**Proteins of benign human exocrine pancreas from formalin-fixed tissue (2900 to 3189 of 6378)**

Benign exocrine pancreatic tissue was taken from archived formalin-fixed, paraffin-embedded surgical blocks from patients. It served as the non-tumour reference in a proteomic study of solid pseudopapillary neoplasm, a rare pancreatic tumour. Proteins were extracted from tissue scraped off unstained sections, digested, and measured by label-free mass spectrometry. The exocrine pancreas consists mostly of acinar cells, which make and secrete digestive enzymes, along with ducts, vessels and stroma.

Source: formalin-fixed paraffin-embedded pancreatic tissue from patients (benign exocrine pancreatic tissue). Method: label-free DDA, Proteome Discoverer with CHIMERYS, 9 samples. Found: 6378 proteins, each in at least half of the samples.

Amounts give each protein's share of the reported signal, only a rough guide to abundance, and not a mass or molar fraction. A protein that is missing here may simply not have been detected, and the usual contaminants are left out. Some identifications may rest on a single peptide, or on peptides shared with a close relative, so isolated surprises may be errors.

rank	gene	abundance (ppm)
2900	VPS52	18
2901	RRAS2	18
2902	MRPL17	18
2903	ENPP4	18
2904	SMARCA2	18
2905	RALYL	18
2906	LUC7L3	18
2907	AASDHPPT	18
2908	SPARCL1	18
2909	NARS2	18
2910	PRKCA	18
2911	TOM1L2	18
2912	PTGR3	18
2913	PAPOLA	18
2914	SUOX	18
2915	RAP1GAP2	18
2916	TCOF1	18
2917	RPRD1B	18
2918	USP10	18
2919	DNAJC25	18
2920	PEA15	18
2921	PIH1D1	17
2922	YIPF4	17
2923	SCYL1	17
2924	NUBP1	17
2925	DIAPH2	17
2926	NUP85	17
2927	GLRX5	17
2928	FDX1	17
2929	MROH1	17
2930	RAD21	17
2931	CCDC22	17
2932	C4B	17
2933	CLCC1	17
2934	CA12	17
2935	PCBD2	17
2936	TSEN34	17
2937	CXADR	17
2938	CNOT9	17
2939	MCAM	17
2940	MAP2K1	17
2941	PNPLA6	17
2942	UBXN4	17
2943	PARP9	17
2944	COX7C	17
2945	TAP1	17
2946	CEMIP2	17
2947	B4GAT1	17
2948	MANBA	17
2949	GOSR2	17
2950	PLBD2	17
2951	AMBP	17
2952	ITGA2	17
2953	TMOD1	17
2954	MARCHF5	17
2955	SDHD	17
2956	PDHX	17
2957	DHRS2	17
2958	SF3B5	17
2959	IDS	17
2960	NAT10	17
2961	SMS	17
2962	ARL6IP4	17
2963	AMPD3	17
2964	CD82	17
2965	MTPN	17
2966	SLC27A4	17
2967	NUDT19	17
2968	GAS2	17
2969	FAM98C	17
2970	PLXDC2	17
2971	STMN1	17
2972	SYNJ2BP	17
2973	SWAP70	17
2974	GDA	17
2975	QSOX2	17
2976	SPARC	17
2977	DPY30	17
2978	NDUFB6	17
2979	PGM2L1	17
2980	COX6A1	17
2981	DIABLO	16
2982	PALM3	16
2983	ARMCX2	16
2984	PBXIP1	16
2985	ARHGAP17	16
2986	TDP2	16
2987	NNMT	16
2988	AIF1	16
2989	COMMD3	16
2990	MYADM	16
2991	ARMCX1	16
2992	RNASET2	16
2993	PLTP	16
2994	DHRS11	16
2995	LOXL4	16
2996	CYB5R2	16
2997	GLYR1	16
2998	PAXX	16
2999	GLCE	16
3000	STAT5B	16
3001	BABAM2	16
3002	CDK11A	16
3003	AKT1	16
3004	MRPS7	16
3005	SETD3	16
3006	RPP30	16
3007	CASP3	16
3008	NT5DC2	16
3009	QPCTL	16
3010	MGMT	16
3011	DHX30	16
3012	MRPL41	16
3013	TSG101	16
3014	CHMP3	16
3015	DDX60	16
3016	AMDHD2	16
3017	DUT	16
3018	GNL3	16
3019	FBLN2	16
3020	C8B	16
3021	KLC2	16
3022	STAU2	16
3023	PPP1R12A	16
3024	ELANE	16
3025	TP53RK	16
3026	VPS25	16
3027	TMEM126A	16
3028	LAMTOR3	16
3029	EXOSC10	16
3030	NCALD	16
3031	AHNAK2	16
3032	SORL1	16
3033	PTK7	16
3034	CAMSAP3	16
3035	XYLB	16
3036	METAP1	16
3037	COA6	16
3038	CYBRD1	16
3039	UBE2H	16
3040	RBM17	16
3041	ISG15	16
3042	FTCD	16
3043	IFT27	16
3044	PRKCD	16
3045	FUCA1	16
3046	HOOK1	16
3047	NEK7	16
3048	ATOX1	16
3049	FHIT	16
3050	SLC38A5	16
3051	IRF2BP2	16
3052	NAGA	16
3053	ITGB5	16
3054	AVEN	16
3055	ITPR3	16
3056	RFX1	16
3057	RFC4	16
3058	YLPM1	16
3059	RNASE3	16
3060	TMED8	16
3061	CGN	16
3062	TACSTD2	16
3063	PSIP1	16
3064	TMEM106B	16
3065	GHITM	16
3066	FBXO22	15
3067	MRPL9	15
3068	MPDZ	15
3069	EXOC5	15
3070	STRIP1	15
3071	MRPS5	15
3072	HDAC1	15
3073	FKBP8	15
3074	HDAC6	15
3075	PRPF38A	15
3076	UBXN1	15
3077	TNS3	15
3078	MRPL21	15
3079	HECTD3	15
3080	GMFG	15
3081	MYBBP1A	15
3082	KPNA1	15
3083	USP39	15
3084	MECR	15
3085	TOM1L1	15
3086	CD14	15
3087	EXOC1	15
3088	CD151	15
3089	ACSS3	15
3090	WDR13	15
3091	RABL3	15
3092	GM2A	15
3093	ATP6V1F	15
3094	HECTD4	15
3095	VPS13A	15
3096	UBR5	15
3097	CCDC93	15
3098	PNMA1	15
3099	CASP6	15
3100	ARMT1	15
3101	MMS19	15
3102	MBLAC2	15
3103	TCEA3	15
3104	BTF3	15
3105	ERGIC3	15
3106	ARL2	15
3107	GMPR2	15
3108	CFI	15
3109	USP47	15
3110	CAVIN2	15
3111	RIC8A	15
3112	ARMC1	15
3113	TMX4	15
3114	TUT4	15
3115	RAB22A	15
3116	PKP3	15
3117	HSD17B7	15
3118	PI4K2A	15
3119	ALG9	15
3120	TMEM63C	15
3121	C1S	15
3122	ALOX5	15
3123	APP	15
3124	MAL2	15
3125	EIF4E2	15
3126	NQO1	15
3127	LMF1	15
3128	DAP3	15
3129	CLPP	15
3130	KPNA4	15
3131	GIT1	15
3132	PLCG2	15
3133	PGGT1B	15
3134	DCAF7	15
3135	WBP2	15
3136	WLS	15
3137	CSRP2	15
3138	GSDME	15
3139	DENND4C	15
3140	NUP160	15
3141	MPRIP	15
3142	CLPTM1L	15
3143	SIL1	15
3144	IGHV3-74	15
3145	APOBEC2	15
3146	POGLUT3	15
3147	NFU1	14
3148	USP15	14
3149	ACP6	14
3150	IGKV3-11	14
3151	MYCBP2	14
3152	ATXN2	14
3153	SRPK2	14
3154	NEO1	14
3155	ARHGEF10L	14
3156	SLC1A4	14
3157	MOB1B	14
3158	STOML3	14
3159	DOCK5	14
3160	CRLF3	14
3161	ARL6IP1	14
3162	COG5	14
3163	CBR3	14
3164	STING1	14
3165	STXBP6	14
3166	ADPGK	14
3167	PES1	14
3168	SNRPF	14
3169	XIAP	14
3170	AGPAT2	14
3171	EMC4	14
3172	NHP2	14
3173	NFS1	14
3174	TK2	14
3175	RETSAT	14
3176	RAB3C	14
3177	UBR2	14
3178	LBP	14
3179	COQ5	14
3180	EPS15	14
3181	GUF1	14
3182	LIG3	14
3183	CD36	14
3184	TIMM29	14
3185	VAMP3	14
3186	NDUFAF4	14
3187	LGALSL	14
3188	EMC7	14
3189	RFX5	14